# Os04g0310500 – Os04g0310500 protein, Oryza sativa

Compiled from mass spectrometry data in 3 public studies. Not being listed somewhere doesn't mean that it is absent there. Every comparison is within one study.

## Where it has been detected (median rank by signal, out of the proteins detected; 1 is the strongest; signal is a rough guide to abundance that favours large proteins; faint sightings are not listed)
- leaf: #2100 of 7700 (2 studies, 640 to 3500)
- seed: #1800 of 6000 (1 study)
- shoot (Oryza sativa with Rhizoctonia solani): #1800 of 4300 (1 study)
- shoot: #1900 of 4300 (1 study)

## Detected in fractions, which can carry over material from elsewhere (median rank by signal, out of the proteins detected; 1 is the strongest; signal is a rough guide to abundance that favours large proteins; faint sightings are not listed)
- shoot, extracellular vesicles (Oryza sativa with Rhizoctonia solani): #350 of 3300 (1 study)
- shoot, extracellular vesicles: #540 of 3900 (1 study)

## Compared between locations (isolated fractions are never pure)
- seed vs leaf — Oryza sativa — 2.1-fold higher (n=3)